## Saccharomyces cerevisiae RPS13 (Small ribosomal subunit protein uS15) [P05756]

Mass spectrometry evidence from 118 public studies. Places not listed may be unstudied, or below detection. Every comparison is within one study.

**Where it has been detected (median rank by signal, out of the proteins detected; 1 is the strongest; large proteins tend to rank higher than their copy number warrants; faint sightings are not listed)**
* cultured cells — no. 100 of 2700 (98 studies, middle half 64 to 180)
* meiotic cells — no. 120 of 2600 (1 study)
* colonies — no. 250 of 2500 (1 study)
* yeast bread (Triticum aestivum with Saccharomyces cerevisiae) — no. 340 of 1400 (1 study)

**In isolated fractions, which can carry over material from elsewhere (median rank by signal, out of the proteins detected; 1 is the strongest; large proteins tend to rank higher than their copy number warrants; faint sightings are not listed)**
* cultured cells, heavy polysome fraction F5 — no. 8 of 680 (1 study)
* cultured cells, polysome fraction F4 — no. 10 of 810 (1 study)
* cultured cells, pellet fraction (high molecular weight complexes) — no. 11 of 830 (1 study)
* cultured cells, polysome fraction F3 — no. 12 of 840 (1 study)
* cultured cells, polysome fraction F2 (disomes) — no. 17 of 920 (1 study)
* cultured cells, 78,000 g pellet — no. 36 of 2800 (1 study)
* cultured cells, cytosol — no. 37 of 2600 (1 study)
* cultured cells, 24,000 g pellet — no. 44 of 3400 (1 study)
* cultured cells, monosome fraction F1 — no. 26 of 1000 (1 study)
* cultured cells, 1,000 g pellet — no. 54 of 3900 (1 study)
* cultured cells, size-exclusion fraction 5 (high molecular weight) — no. 23 of 610 (1 study)
* cultured cells, 12,000 g pellet — no. 56 of 3600 (1 study)
* cultured cells, size-exclusion fraction 6 (high molecular weight) — no. 23 of 580 (1 study)
* cultured cells, insoluble fraction — no. 60 of 3000 (2 studies, 36 to 84)
* cultured cells, 3,000 g pellet — no. 76 of 3900 (1 study)
* cultured cells, 6,000 g pellet — no. 84 of 4000 (1 study)
* cultured cells, soluble fraction — no. 69 of 2200 (4 studies, 47 to 96)
* cultured cells, carbonate-washed membranes — no. 100 of 2900 (1 study)
* cultured cells, ribosomes — no. 120 of 1900 (1 study)
* cultured cells, mitochondria — no. 150 of 2900 (4 studies, 120 to 380)
* cultured cells, chromatin — no. 240 of 4300 (2 studies, 200 to 270)
* cultured cells, vacuolar membrane — no. 200 of 2600 (1 study)
* cultured cells, crude membranes — no. 300 of 3500 (1 study)
* cultured cells, ER membranes, Rtn1 immunoisolation — no. 260 of 2300 (1 study)
* cultured cells, ER membranes, Elo3 immunoisolation — no. 360 of 2100 (1 study)
* cultured cells, nucleus — no. 500 of 3400 (2 studies, 140 to 860)
* cultured cells, vacuoles — no. 400 of 2000 (1 study)

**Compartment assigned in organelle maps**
* ribosome — yeast cells

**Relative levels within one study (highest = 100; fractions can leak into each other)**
* fractions of cultured cells: carbonate-washed membranes 100, crude membranes 53, whole 31, ER membranes, Rtn1 immunoisolation 7
* fractions of cultured cells: 100 kDa filter retentate 100
* fractions of cultured cells: 78,000 g pellet 100, 24,000 g pellet 39, cytosol 37, 1,000 g pellet 24, down to 6,000 g pellet 13

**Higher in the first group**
* Zeocin vs untreated, in wild-type cells — chromatin fraction of alpha-factor G1-arrested Saccharomyces cerevisiae cells — 1.3x (n=3)
* 0.45 mM H2O2 (15 min) vs untreated, monosome fraction — sucrose gradient fractions of formaldehyde-crosslinked cytoplasmic extracts from Saccharomyces cerevisiae BY4741 cells — 4.5x (n=4)
* 10 mM 3-AT (15 min) vs untreated, monosome fraction — sucrose gradient fractions of formaldehyde-crosslinked cytoplasmic extracts from Saccharomyces cerevisiae BY4741 cells — 5.1x (n=4)
* 2 h recovery vs YPE growth, wild type — Saccharomyces cerevisiae cells — 1.5x (n=3)

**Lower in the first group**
* tunicamycin (4 h) vs untreated — wild-type Saccharomyces cerevisiae cells grown in SCD medium — 1.9x (n=4)
* tunicamycin (4 h) vs untreated, in rpn4 deletion cells — wild-type Saccharomyces cerevisiae cells grown in SCD medium — 1.6x (n=4)
* 37 °C for 30 min then recovery at 25 °C vs 25 °C — soluble fraction of Saccharomyces cerevisiae cultures — 2.5x (n=3)
* 42 °C for 30 min then recovery at 25 °C vs 25 °C — soluble fraction of Saccharomyces cerevisiae cultures — 2.3x (n=3)
* nitrogen limitation (C/N 30) vs carbon limitation — Saccharomyces cerevisiae chemostat cultures at dilution rate 0.2 per hour — 1.3x (n=2)
* nitrogen limitation (C/N 50) vs carbon limitation — Saccharomyces cerevisiae chemostat cultures at dilution rate 0.2 per hour — 1.6x (n=2)
* ups1Δ vs wild type — Saccharomyces cerevisiae cells grown in synthetic complete glucose medium — 1.6x (n=4)
* 42 °C for 60 min vs 25 °C, wild type — Saccharomyces cerevisiae cells — 1.7x (n=3)
* 42 °C for 60 min vs 25 °C, Hsf1-depleted Msn2/4-deleted cells — Saccharomyces cerevisiae cells — 1.8x (n=3)
* Hsf1 depletion with Msn2/Msn4 deletion vs wild type, at 37 °C for 60 min — Saccharomyces cerevisiae cells — 1.9x (n=3)
* 10 h vs 0 h in sporulation medium — diploid SK1 budding yeast cells — 1.6x (n=3)
* ethanol vs glucose as carbon source, wild type — Saccharomyces cerevisiae cells — 1.7x (n=4)

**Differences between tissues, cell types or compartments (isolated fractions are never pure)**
* pellet vs supernatant fraction, unstressed — high-speed sedimentation fractions of cross-linked lysate of Saccharomyces cerevisiae cells expressing Myc-tagged Tpk3 — 1.5x higher (n=3)
* Rtn1-isolated ER membranes vs whole cell lysate — Saccharomyces cerevisiae cells expressing Rtn1 bait grown in SCD complete medium — 1.9x higher (n=3)

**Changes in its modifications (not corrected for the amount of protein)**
* S12 phosphorylation (P05756): heat shock vs exponential growth, both untreated — Saccharomyces cerevisiae cells grown in SD medium — quantified only in exponential untreated (n=3)
* S48 phosphorylation (P05756): nitrogen starvation vs exponential growth, wild type — Saccharomyces cerevisiae wild-type cells grown in synthetic dextrose complete medium — 1.7x higher (n=6)